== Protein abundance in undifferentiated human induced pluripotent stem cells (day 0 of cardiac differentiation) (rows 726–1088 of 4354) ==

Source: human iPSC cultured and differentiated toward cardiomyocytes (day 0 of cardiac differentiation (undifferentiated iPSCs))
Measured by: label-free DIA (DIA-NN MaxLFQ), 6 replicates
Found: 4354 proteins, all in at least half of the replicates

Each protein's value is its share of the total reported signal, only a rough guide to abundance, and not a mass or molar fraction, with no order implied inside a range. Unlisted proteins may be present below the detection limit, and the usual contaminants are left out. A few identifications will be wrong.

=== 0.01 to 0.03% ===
ABCE1 [P61221]; ABCF1 [Q8NE71]; ACAA2 [P42765]; ACACA [Q13085]; ACIN1 [Q9UKV3]; ACO2 [Q99798]; ACSL4 [O60488]; ACTR1A [P61163]; ADAR [P55265]; ADISSP [Q9GZN8]; ADSL [P30566]; AIF1L [Q9BQI0]; AIMP1 [Q12904]; AK2 [P54819]; AKAP12 [Q02952]; ALDH1B1 [P30837]; ALDH9A1 [P49189]; ANXA3 [P12429]; AP2B1 [P63010]; AP2M1 [Q96CW1]; APEH [P13798]; ARCN1 [P48444]; ARHGAP1 [Q07960].
ARID3B [Q8IVW6]; ARL1 [P40616]; ARL2 [P36404]; ARL3 [P36405]; ARPC1A [Q92747]; ARPC3 [O15145]; ARPC5L [Q9BPX5]; ATAD3B/ATAD3A [Q5T9A4]; ATP2A1/ATP2A2 [O14983]; ATP5F1D [P30049]; ATP5MK [Q96IX5]; ATP5PF [P18859]; ATP6V1A [P38606]; ATP6V1B1/ATP6V1B2 [P15313]; ATP6V1E1 [P36543]; BACC1 [Q8IXM2]; BAG6 [P46379]; BASP1 [P80723]; BAX [Q07812]; BCLAF1 [Q9NYF8]; BLVRB [P30043]; CALB1 [P05937]; CAPNS1 [P04632].
CAPZA2 [P47755]; CARM1 [Q86X55]; CARS1 [P49589]; CASP3 [P42574]; CBX1 [P83916]; CD276 [Q5ZPR3]; CDH1 [P12830]; CHD4 [Q14839]; CHLSN [Q9BRJ6]; CHORDC1 [Q9UHD1]; CIAPIN1 [Q6FI81]; CKAP5 [Q14008]; CLNS1A [P54105]; COL18A1 [P39060]; COPB1 [P53618]; COPB2 [P35606]; COPE [O14579]; COPS4 [Q9BT78]; COPS6 [Q7L5N1]; COPZ1 [P61923]; CORO1B [Q9BR76]; COX7A2 [P14406]; COX7C [P15954].
CPNE1 [Q99829]; CPSF7 [Q8N684]; CRABP2 [P29373]; CRYZ [Q08257]; CSDE1 [O75534]; CSRP2 [Q16527]; CSTF2/CSTF2T [P33240]; CTBP2 [P56545]; CTNNA1 [P35221]; CTNND1 [O60716]; CTPS1 [P17812]; CTPS2 [Q9NRF8]; CTSC [P53634]; CXADR [P78310]; CYB5A [P00167]; CYRIB [Q9NUQ9]; DCTPP1 [Q9H773]; DDX18 [Q9NVP1]; DDX42 [Q86XP3]; DDX46 [Q7L014]; DDX50 [Q9BQ39]; DHCR7 [Q9UBM7]; DIAPH1 [O60610].
DLAT [P10515]; DLD [P09622]; DNAJA1 [P31689]; DNAJA2 [O60884]; DPP3 [Q9NY33]; DRG1 [Q9Y295]; DYNC1I2 [Q13409]; DYNC1LI1 [Q9Y6G9]; EDF1 [O60869]; EIF3L [Q9Y262]; EIF4G3 [O43432]; EIF5 [P55010]; EIF5B [O60841]; EMD [P50402]; EML4 [Q9HC35]; ENAH [Q8N8S7]; ENSA [O43768]; EPB41L2 [O43491]; ERLIN2 [O94905]; ESRP1 [Q6NXG1]; ESYT1 [Q9BSJ8]; ETFA [P13804]; F11R [Q9Y624].
FANCD2 [Q9BXW9]; FARSB [Q9NSD9]; FKBP10 [Q96AY3]; FKBP2 [P26885]; FKBP8 [Q14318]; FLOT2 [Q14254]; FXR1 [P51114]; G6PD [P11413]; GAR1 [Q9NY12]; GATD3 [P0DPI2]; GCN1 [Q92616]; GET3 [O43681]; GFM1 [Q96RP9]; GFPT1 [Q06210]; GLOD4 [Q9HC38]; GLUD1 [P00367]; GNPDA1 [P46926]; GOT1 [P17174]; GPC4 [O75487]; GPS1 [Q13098]; GSR [P00390]; GSTO1 [P78417]; H1-10 [Q92522].
H3C1/H3-3A/H3-4/… [P68431]; HACD3 [Q9P035]; HADH [Q16836]; HADHA [P40939]; HADHB [P55084]; HAT1 [O14929]; HCFC1 [P51610]; HDAC2 [Q92769]; HEATR1 [Q9H583]; HNRNPUL1 [Q9BUJ2]; HSBP1 [O75506]; HSPA14 [Q0VDF9]; HSPB1 [P04792]; HSPG2 [P98160]; HUWE1 [Q7Z6Z7]; IMMT [Q16891]; IPO9 [Q96P70]; KPNA3/KPNA4 [O00505]; LAP3 [P28838]; LARP1 [Q6PKG0]; LMAN1 [P49257]; LMAN2 [Q12907]; LMNB2 [Q03252].
LRRC47 [Q8N1G4]; LSM12 [Q3MHD2]; LSM2 [Q9Y333]; LSM8 [O95777]; LUC7L2 [Q9Y383]; LYAR [Q9NX58]; LYPLA1 [O75608]; MAGED2 [Q9UNF1]; MAP1S [Q66K74]; MAPK1 [P28482]; MAT2B [Q9NZL9]; MCTS1 [Q9ULC4]; MDN1 [Q9NU22]; MIX23 [Q4VC31]; MKI67 [P46013]; MLEC [Q14165]; MOB4 [Q9Y3A3]; MRPL12 [P52815]; MRTO4 [Q9UKD2]; MT-ATP6 [P00846]; MTHFD1L [Q6UB35]; MYBBP1A [Q9BQG0]; MYG1 [Q9HB07].
NAA15 [Q9BXJ9]; NAA16/NAA15 [Q6N069]; NACC1 [Q96RE7]; NAMPT [P43490]; NANS [Q9NR45]; NAPA [P54920]; NAT10 [Q9H0A0]; NDUFB10 [O96000]; NDUFS2 [O75306]; NDUFV2 [P19404]; NHERF1 [O14745]; NHP2 [Q9NX24]; NMT1 [P30419]; NOLC1 [Q14978]; NOP2 [P46087]; NOP56 [O00567]; NPC2 [P61916]; NSFL1C [Q9UNZ2]; NUP43 [Q8NFH3]; NUP50 [Q9UKX7]; NUP62 [P37198]; NUTF2 [P61970]; OCIAD1 [Q9NX40].
OGA [O60502]; OPA1 [O60313]; PAFAH1B1 [P43034]; PAK1 [Q13153]; PAWR [Q96IZ0]; PCNP [Q8WW12]; PDCD10 [Q9BUL8]; PDCD5 [O14737]; PEPD [P12955]; PFDN1 [O60925]; PFDN2 [Q9UHV9]; PFDN5 [Q99471]; PFDN6 [O15212]; PFKP [Q01813]; PGLS [O95336]; PGRMC2 [O15173]; PHF6 [Q8IWS0]; PLD3 [Q8IV08]; PNN [Q9H307]; POLR2C [P19387]; POR [P16435]; PPID [Q08752]; PPP1CB [P62140].
PPP2R2A [P63151]; PRCP [P42785]; PRRC2C [Q9Y520]; PSAP [P07602]; PSMC4 [P43686]; PSMD6 [Q15008]; PSMD8 [P48556]; PTPA [Q15257]; PUF60 [Q9UHX1]; PYCARD [Q9ULZ3]; PYM1 [Q9BRP8]; QARS1 [P47897]; QKI [Q96PU8]; RAB11B [Q15907]; RAB13 [P51153]; RAB18 [Q9NP72]; RAB1A [P62820]; RAB2A [P61019]; RAC1 [P63000]; RALY [Q9UKM9]; RANBP3 [Q9H6Z4]; RANBP6 [O60518]; RANGAP1 [P46060].
RAP1B/RAP1A [P61224]; RBM12 [Q9NTZ6]; RBM25 [P49756]; RBPMS2 [Q6ZRY4]; RCC1 [P18754]; RIF1 [Q5UIP0]; RO60 [P10155]; RPA3 [P35244]; RPF2 [Q9H7B2]; RPS15 [P62841]; RRAS2 [P62070]; RRBP1 [Q9P2E9]; RRS1 [Q15050]; SACM1L [Q9NTJ5]; SALL2 [Q9Y467]; SALL4 [Q9UJQ4]; SAMM50 [Q9Y512]; SARS1 [P49591]; SEC61A1 [P61619]; SEPTIN2 [Q15019]; SEPTIN6/SEPTIN11 [Q14141]; SF1 [Q15637]; SF3A1 [Q15459].
SF3A2 [Q15428]; SF3A3 [Q12874]; SF3B6 [Q9Y3B4]; SFRP1 [Q8N474]; SFRP2 [Q96HF1]; SFXN1 [Q9H9B4]; SGTA [O43765]; SH3BGRL [O75368]; SH3BGRL3 [Q9H299]; SH3GL1 [Q99961]; SLC16A1 [P53985]; SLC1A5 [Q15758]; SLC25A1 [P53007]; SLC25A13 [Q9UJS0]; SLC25A24 [Q6NUK1]; SLC29A1 [Q99808]; SLC38A2 [Q96QD8]; SLC7A5 [Q01650]; SLIRP [Q9GZT3]; SMARCA4 [P51532]; SMARCA5 [O60264]; SMARCB1 [Q12824]; SMARCC1 [Q92922].
SMC3 [Q9UQE7]; SMU1 [Q2TAY7]; SNRNP200 [O75643]; SNRNP40 [Q96DI7]; SNRPA [P09012]; SNRPB2 [P08579]; SPCS3 [P61009]; SPTBN1 [Q01082]; SPTBN2/SPTBN1 [O15020]; SRI [P30626]; SRP54 [P61011]; SRP72 [O76094]; SRSF10 [O75494]; SRSF11 [Q05519]; SRSF2 [Q01130]; SRSF5 [Q13243]; SRSF6 [Q13247]; SSR1 [P43307]; STAU1 [O95793]; STK25/STK26 [O00506]; STT3B [Q8TCJ2]; SUGT1 [Q9Y2Z0]; SUMO1 [P63165].
SYPL1 [Q16563]; TAF15 [Q92804]; TARS3/TARS1 [A2RTX5]; TCERG1 [O14776]; TCOF1 [Q13428]; TECR [Q9NZ01]; TFG [Q92734]; TFRC [P02786]; TIMM44 [O43615]; TIMM50 [Q3ZCQ8]; TJP2 [Q9UDY2]; TM9SF2 [Q99805]; TMED10 [P49755]; TMEM205 [Q6UW68]; TMTC3 [Q6ZXV5]; TOP2B [Q02880]; TRA2A [Q13595]; TRMT112 [Q9UI30]; TXNRD1 [Q16881]; UBAP2L [Q14157]; UBTF [P17480]; UPF1 [Q92900]; UQCRC1 [P31930].
UQCRC2 [P22695]; UROD [P06132]; USO1 [O60763]; USP10 [Q14694]; USP7 [Q93009]; VARS1 [P26640]; VASP [P50552]; VIM [P08670]; VPS26A [O75436]; VRTN [Q9H8Y1]; WARS1 [P23381]; WDR12 [Q9GZL7]; WDR43 [Q15061]; WDR46 [O15213]; WDR77 [Q9BQA1]; XRN2 [Q9H0D6]; YBX3 [P16989]; ZNF207 [O43670].